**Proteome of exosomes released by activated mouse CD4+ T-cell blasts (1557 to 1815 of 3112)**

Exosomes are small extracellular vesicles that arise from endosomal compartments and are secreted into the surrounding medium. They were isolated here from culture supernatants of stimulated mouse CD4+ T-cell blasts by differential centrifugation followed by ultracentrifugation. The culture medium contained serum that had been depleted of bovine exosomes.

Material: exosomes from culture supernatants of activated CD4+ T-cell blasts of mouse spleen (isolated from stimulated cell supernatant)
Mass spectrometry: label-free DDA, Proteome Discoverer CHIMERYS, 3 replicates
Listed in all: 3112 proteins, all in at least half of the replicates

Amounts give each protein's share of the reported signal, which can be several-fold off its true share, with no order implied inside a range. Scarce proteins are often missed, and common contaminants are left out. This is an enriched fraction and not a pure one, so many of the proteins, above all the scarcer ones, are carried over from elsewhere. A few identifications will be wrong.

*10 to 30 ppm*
Gene name	Known location
Abhd17a	cell membrane and endosome membrane
Abi3	cytoplasm
Acat2	cytoplasm and cytosol
Aco1	cytoplasm and cytosol
Acot8	peroxisome
Acsl5	mitochondrion and endoplasmic reticulum
Actn1	cytoplasm and cytoskeleton
Acvrl1	cell membrane
Adam17	cell membrane and secreted
Adam9	cell membrane
Add1	cytoplasm and cytoskeleton
Adi1	cytoplasm and nucleus
Adrm1	cytoplasm and nucleus
Ahsa1	cytoplasm and cytosol
Aimp1	nucleus and cytoplasm
Ak2	mitochondrion
Ak3	mitochondrion
Akr1c13	
Aph1a	endoplasmic reticulum and Golgi
Api5	nucleus and cytoplasm
Apmap	membrane
Arsb	lysosome and cell surface
Asl	
Atad2	nucleus
Atp10a	cell membrane and endoplasmic reticulum
Atp6v0d1	membrane and lysosome
Atp8b2	cell membrane and endoplasmic reticulum
Atxn10	cytoplasm and perinuclear region
Bpnt2	Golgi
Calhm6	cell membrane
Caprin1	cytoplasm and cytoplasmic ribonucleoprotein granule
Caskin2	cytoplasm
Casp8	cytoplasm and nucleus
Cbl	cytoplasm and cell membrane
Cd160	cell membrane and secreted
Cdc42se1	cytoplasm and cytoskeleton
Cdca3	cytoplasm and cytosol
Cdk11b	
Cdk17	
Cdk2	cytoplasm and cytoskeleton
Cdk5rap3	endoplasmic reticulum and cytoplasm
Chic2	membrane and Golgi
Clec2i	cell membrane
Clptm1	membrane
Clybl	mitochondrion
Cmpk1	nucleus and cytoplasm
Cops7a	cytoplasm and nucleus
Cpb2	secreted
Crlf2	cell membrane and secreted
Csnk1g3	cytoplasm
Ctsc	lysosome
Cul2	nucleus
Cux1	Golgi
Dazap1	cytoplasm and nucleus
Ddb2	nucleus and chromosome
Ddx17	nucleus and nucleolus
Ddx18	nucleus and nucleolus
Ddx39b	nucleus and cytoplasm
Ddx52	nucleus and nucleolus
Dgcr8	nucleus and nucleolus
Dhrs4	peroxisome
Diaph3	cytoplasm and nucleus
Dimt1	nucleus and nucleoplasm
Dpp9	cytoplasm and cytosol
Dut	nucleus
Echdc1	cytoplasm and cytosol
Eif3j2	cytoplasm
Elp6	cytoplasm and nucleus
Emc2	endoplasmic reticulum
Erg28	endoplasmic reticulum
Exoc1	midbody and midbody ring
Exoc3	cytoplasm and perinuclear region
Exosc2	cytoplasm and nucleus
Fgl2	secreted
Fignl1	nucleus and cytoplasm
Fmnl3	cytoplasm and cell membrane
Ftsj3	nucleus and nucleolus
Galnt12	Golgi
Gdi1	cytoplasm and Golgi
Gemin5	nucleus and nucleoplasm
Gmpr2	
Gna11	cell membrane and cytoplasm
Gne	cytoplasm and cytosol
Gpr55	cell membrane
Grhpr	
Gtpbp1	cytoplasm
Hdlbp	cytoplasm and nucleus
Heatr3	
Htatip2	cytoplasm
Idh3g	mitochondrion
Ifitm2	cell membrane and lysosome
Ifnar2	cell membrane and secreted
Il10rb	membrane
Il2rb	cell membrane and cell surface
Il2rg	cell membrane and cell surface
Ints3	nucleus and cytoplasm
Ints7	nucleus and chromosome
Isg20	nucleus and nucleolus
Isy1	nucleus
Keap1	cytoplasm and nucleus
Kiaa2013	membrane
Kpna2	cytoplasm and nucleus
Krit1	cytoplasm and cytoskeleton
Lair1	cell membrane
Lamtor3	late endosome membrane
Lgals3bp	secreted and extracellular space
Lnx2	
Lpcat3	endoplasmic reticulum
Lrch3	cytoplasm
Lrp6	cell membrane and endoplasmic reticulum
Lrrc32	cell membrane and cell surface
Lypla1	cytoplasm and cell membrane
Mad1l1	nucleus and chromosome
Magt1	cell membrane and endoplasmic reticulum
Man2b1	lysosome
Man2b2	secreted
Map2k5	cytoplasm
Marcks	cell membrane and cytoplasm
Mcm5	nucleus and chromosome
Mettl16	nucleus and cytoplasm
Mgat2	Golgi
Mical1	cytoplasm and cytoskeleton
Mios	lysosome
Mlec	endoplasmic reticulum
Mmut	mitochondrion and cytoplasm
Mocs1	
Mpp1	cell membrane and cell projection
Mpp7	membrane and lateral cell membrane
Mtpn	cytoplasm and nucleus
Myo1f	
Ncapd2	nucleus and cytoplasm
Ncaph	nucleus and cytoplasm
Nck2	cytoplasm and endoplasmic reticulum
Ndufb11	mitochondrion
Nf2	cell membrane and cell projection
Nfatc2	cytoplasm and nucleus
Ngly1	cytoplasm
Nhlrc2	cytoplasm and cytosol
Nmt1	cytoplasm and cytosol
Nol9	nucleus and nucleolus
Nolc1	nucleus and nucleolus
Nop2	nucleus and nucleolus
Npm3	nucleus and nucleolus
Nup107	nucleus and nuclear pore complex
Nup50	nucleus and nuclear pore complex
Nutf2	cytoplasm and cytosol
Ogt	cytoplasm and nucleus
Oxsr1	cytoplasm
P01735	
Paip2b	
Panx1	cell membrane and endoplasmic reticulum
Pard6b	cytoplasm and cell membrane
Pcnt	cytoplasm and cytoskeleton
Pelp1	nucleus and nucleolus
Pfas	cytoplasm
Pgrmc1	microsome membrane and endoplasmic reticulum
Piezo1	endoplasmic reticulum and cell membrane
Pigs	endoplasmic reticulum
Pik3r1	
Pkn1	cytoplasm and nucleus
Plcb3	cytoplasm and membrane
Pola2	nucleus
Polr2b	nucleus
Ppat	
Ppp2r1b	
Ppp2r5c	nucleus and chromosome
Ppp5c	nucleus and cytoplasm
Ppp6c	mitochondrion and cytoplasm
Prdx4	cytoplasm and endoplasmic reticulum
Prkag1	
Prnp	cell membrane and Golgi
Prpf40a	nucleus
Psmd4	
Psme3	nucleus and cytoplasm
Ptger2	cell membrane
Ptgir	cell membrane
Ptprs	cell membrane and cell projection
Qsox1	Golgi and secreted
Rab4b	cell membrane and early endosome membrane
Rad51	nucleus and cytoplasm
Ranbp2	nucleus and nuclear pore complex
Rasgrp2	cytoplasm and cytosol
Rbbp5	nucleus
Rbm25	nucleus and cytoplasm
Rela	nucleus and cytoplasm
Rida	cytoplasm and nucleus
Rock2	cytoplasm and cell membrane
Rpa2	nucleus and pml body
Rpl22	cytoplasm
Rps17	cytoplasm and nucleus
Rps6ka1	nucleus and cytoplasm
Rrm2	cytoplasm and nucleus
Ruvbl1	nucleus and nucleoplasm
S100a13	cytoplasm and secreted
S1pr4	cell membrane
Sart1	nucleus
Sbds	cytoplasm and nucleus
Scaf4	nucleus
Scrib	cell membrane and cell junction
Sdha	mitochondrion
Sec23a	cytoplasmic vesicle and copii-coated vesicle membrane
Sec61b	endoplasmic reticulum
Sec62	endoplasmic reticulum
Sephs1	cell membrane and nucleus
Serinc5	cell membrane
Sfxn1	mitochondrion
Sirt1	nucleus and pml body
Sla	cytoplasm and endosome
Slc25a12	mitochondrion
Slc25a4	mitochondrion and membrane
Slc29a2	apical cell membrane and basolateral cell membrane
Slc31a1	cell membrane and early endosome membrane
Slc6a9	cell membrane
Slk	cytoplasm
Smarcd1	nucleus
Snf8	cytoplasm and endosome membrane
Snrpa1	nucleus
Sppl2a	late endosome membrane and lysosome
Srp68	cytoplasm and nucleus
Stag2	nucleus and chromosome
Stambp	nucleus and membrane
Stat5a	cytoplasm and nucleus
Strn	cytoplasm and membrane
Stt3b	endoplasmic reticulum
Stx8	membrane
Sumo2	nucleus and pml body
Supt5h	nucleus
Sytl2	melanosome membrane and cell membrane
Taok2	cytoplasmic vesicle membrane and cytoplasm
Tbc1d15	cytoplasm
Tcea1	nucleus
Them6	secreted
Tm9sf4	membrane and Golgi
Tma16	nucleus
Tmed9	endoplasmic reticulum and Golgi
Tmem33	endoplasmic reticulum and melanosome
Tnf	cell membrane and membrane
Tnfsf4	membrane
Tnip2	cytoplasm
Tnpo1	cytoplasm and nucleus
Tpr	nucleus and nuclear pore complex
Traf2	cytoplasm
Trap1	mitochondrion
Tubb4b	cytoplasm and cytoskeleton
Txk	cytoplasm and nucleus
Txnl1	cytoplasm and nucleus
Tyro3	cell membrane
U2af1	nucleus
Uap1l1	
Ubtf	nucleus and nucleolus
Ugp2	cytoplasm
Umps	
Uso1	cytoplasm and cytosol
Usp14	cytoplasm and cell membrane
Usp7	nucleus and cytoplasm
Wdr18	nucleus and nucleolus
Wdr37	cytoplasm and nucleus
Wipf1	cytoplasmic vesicle and cytoplasm
Wtap	nucleus and nucleoplasm